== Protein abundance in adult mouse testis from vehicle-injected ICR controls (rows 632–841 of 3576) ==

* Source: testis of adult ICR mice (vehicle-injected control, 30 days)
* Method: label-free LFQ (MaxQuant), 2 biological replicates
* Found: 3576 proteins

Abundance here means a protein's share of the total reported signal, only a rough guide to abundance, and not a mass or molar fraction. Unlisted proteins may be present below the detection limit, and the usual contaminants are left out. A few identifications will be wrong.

632. Stim1 — 0.029%
633. Cyc1 — 0.029%
634. Aldh1a2 — 0.029%
635. Eif5 — 0.029%
636. Cox4i1 — 0.029%
637. Sugt1 — 0.029%
638. Lasp1 — 0.029%
639. Vapb — 0.029%
640. Phb1 — 0.029%
641. Cacybp — 0.029%
642. Septin7 — 0.029%
643. Glo1 — 0.028%
644. Uchl5 — 0.028%
645. Nploc4 — 0.028%
646. Fhl1 — 0.028%
647. Etfb — 0.028%
648. Macroh2a1 — 0.028%
649. Psmd7 — 0.028%
650. Cat — 0.028%
651. Crybg3 — 0.028%
652. Arcn1 — 0.028%
653. Alad — 0.028%
654. Top2a — 0.028%
655. Dctn2 — 0.028%
656. Ak2 — 0.028%
657. Pdhx — 0.028%
658. Eif3i — 0.028%
659. Rpl36a — 0.027%
660. Glud1 — 0.027%
661. Septin2 — 0.027%
662. Rap1b — 0.027%
663. Dpp3 — 0.027%
664. Abat — 0.027%
665. Plaa — 0.027%
666. Acsf2 — 0.027%
667. Edc4 — 0.027%
668. Ero1b — 0.027%
669. Psmb7 — 0.027%
670. Prkcsh — 0.027%
671. Arf1/Arf3/Arf2 — 0.027%
672. Psma3 — 0.027%
673. Psma2 — 0.027%
674. Atp1a4 — 0.026%
675. Cypt12 — 0.026%
676. Kif5b — 0.026%
677. Rpl35 — 0.026%
678. Khdrbs1 — 0.026%
679. Acat2 — 0.026%
680. Stk31 — 0.026%
681. Nme1 — 0.026%
682. Tekt4 — 0.026%
683. Acadvl — 0.026%
684. Napa — 0.026%
685. Aldh1l1 — 0.026%
686. Uggt1 — 0.026%
687. Idh1 — 0.026%
688. Dnaja1 — 0.026%
689. Cep120 — 0.026%
690. Atp5f1d — 0.026%
691. Ech1 — 0.026%
692. Txndc5 — 0.026%
693. Cops2 — 0.026%
694. Atp2b4 — 0.026%
695. Chchd3 — 0.026%
696. H1-0 — 0.026%
697. Cops3 — 0.026%
698. Usp4 — 0.026%
699. Gstk1 — 0.025%
700. Ppa1 — 0.025%
701. Rpl15 — 0.025%
702. Pc — 0.025%
703. Ctsb — 0.025%
704. Rpl27a — 0.025%
705. Cct6b — 0.025%
706. Gamt — 0.025%
707. Eif4g1 — 0.025%
708. Naca — 0.025%
709. Tdrd7 — 0.025%
710. Actn4 — 0.025%
711. Hnrnpll — 0.025%
712. Ift140 — 0.025%
713. Rps25 — 0.025%
714. Anxa6 — 0.025%
715. Pgm3 — 0.025%
716. Sec31a — 0.025%
717. RTRAF — 0.025%
718. Gars1 — 0.025%
719. Kars1 — 0.025%
720. Fga — 0.025%
721. Psmc3 — 0.025%
722. Rpl21 — 0.025%
723. Csnk2b — 0.025%
724. Psmb3 — 0.025%
725. Acp1 — 0.025%
726. Thrap3 — 0.025%
727. Uba6 — 0.024%
728. Gmfb — 0.024%
729. Gpd2 — 0.024%
730. Ckap4 — 0.024%
731. Sephs2 — 0.024%
732. Tdrd9 — 0.024%
733. Msn — 0.024%
734. Safb — 0.024%
735. Txn — 0.024%
736. Fkbp3 — 0.024%
737. Aco1 — 0.024%
738. Dnm2 — 0.024%
739. Sf3b3 — 0.024%
740. Rhoa — 0.024%
741. Adh1 — 0.024%
742. Sh3d21 — 0.024%
743. Etfdh — 0.024%
744. Set — 0.024%
745. Ubr4 — 0.024%
746. Snx3 — 0.024%
747. Slc25a1 — 0.024%
748. Hsd17b10 — 0.024%
749. Ift122 — 0.024%
750. Tuba8 — 0.024%
751. Gng12 — 0.023%
752. Lrrc59 — 0.023%
753. Eif2s2 — 0.023%
754. Hdgf — 0.023%
755. Gnpda1 — 0.023%
756. Copb1 — 0.023%
757. Rtcb — 0.023%
758. Rps15a — 0.023%
759. Shmt1 — 0.023%
760. Piwil2 — 0.023%
761. Dhx15 — 0.023%
762. Wdr1 — 0.023%
763. Pcm1 — 0.023%
764. Scp2 — 0.023%
765. Adsl — 0.023%
766. Bpnt1 — 0.023%
767. Dlst — 0.023%
768. Qdpr — 0.023%
769. Cndp2 — 0.023%
770. Etfa — 0.023%
771. Dnaaf1 — 0.023%
772. Esd — 0.023%
773. Cdc42 — 0.023%
774. Mycbp — 0.023%
775. Copb2 — 0.023%
776. Wdr62 — 0.023%
777. Ptbp1 — 0.022%
778. Sars1 — 0.022%
779. Tekt5 — 0.022%
780. Rplp1 — 0.022%
781. Hdac6 — 0.022%
782. Dpysl2 — 0.022%
783. Sycp3 — 0.022%
784. Spesp1 — 0.022%
785. Rps28 — 0.022%
786. Uso1 — 0.022%
787. Eif4g3 — 0.022%
788. Metap2 — 0.022%
789. Actr3 — 0.022%
790. Rab7a — 0.022%
791. Cox7c — 0.022%
792. Ewsr1 — 0.022%
793. Reep5 — 0.022%
794. Eftud2 — 0.022%
795. Usp9x — 0.022%
796. Rab18 — 0.022%
797. Gkap1 — 0.022%
798. Sf3a1 — 0.022%
799. Fads2 — 0.022%
800. Prkra — 0.022%
801. Ybx1 — 0.022%
802. Tmed7 — 0.022%
803. Pdia5 — 0.022%
804. Acot7 — 0.021%
805. Rpl22 — 0.021%
806. Rac1 — 0.021%
807. Snrpd2 — 0.021%
808. Ola1 — 0.021%
809. Stx12 — 0.021%
810. Dnajc7 — 0.021%
811. Hk2 — 0.021%
812. Aimp1 — 0.021%
813. Afg2a — 0.021%
814. Cald1 — 0.021%
815. Fabp5 — 0.021%
816. Tmed2 — 0.021%
817. Snrpg — 0.021%
818. Lonp1 — 0.021%
819. Rpl29 — 0.021%
820. Git1 — 0.021%
821. Bzw1 — 0.021%
822. Vps13a — 0.021%
823. Cops5 — 0.021%
824. Chchd2 — 0.021%
825. Ahnak — 0.021%
826. Ppm1g — 0.021%
827. Calu — 0.021%
828. Skp1 — 0.021%
829. Sarnp — 0.021%
830. Cbr1 — 0.021%
831. Rnh1 — 0.021%
832. Cox7a2 — 0.021%
833. Rbm14 — 0.021%
834. Cfl2 — 0.021%
835. Psme1 — 0.02%
836. Dctn1 — 0.02%
837. Arl1 — 0.02%
838. Cypt4 — 0.02%
839. Mrc1 — 0.02%
840. Gps1 — 0.02%
841. Banf1 — 0.02%